Title: Xenopus tropicalis flna (filamin-A isoform X3)

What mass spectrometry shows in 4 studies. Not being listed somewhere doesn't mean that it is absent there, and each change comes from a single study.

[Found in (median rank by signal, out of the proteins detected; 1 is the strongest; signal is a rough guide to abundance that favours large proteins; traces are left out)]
• embryo	rank 17 of 1900 (1 study)
• back skin	rank 26 of 2100 (1 study)
• toe tip	rank 31 of 2300 (1 study)
• toe tip with claw	rank 43 of 2100 (1 study)
• stratum corneum	rank 78 of 290 (1 study)

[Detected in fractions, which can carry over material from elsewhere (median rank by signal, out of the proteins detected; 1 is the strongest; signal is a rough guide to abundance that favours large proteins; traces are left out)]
• skin, stratum corneum	rank 90 of 1200 (1 study)

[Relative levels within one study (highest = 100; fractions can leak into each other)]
• back skin 100, toe tip with claw 53, toe tip 50

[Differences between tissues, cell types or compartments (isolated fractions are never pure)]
• Xenopus tropicalis; clawless outer toe tips vs back skin: 1.9x lower (n=3)
• Xenopus tropicalis; clawed inner toe tips vs back skin: 1.9x lower (n=3)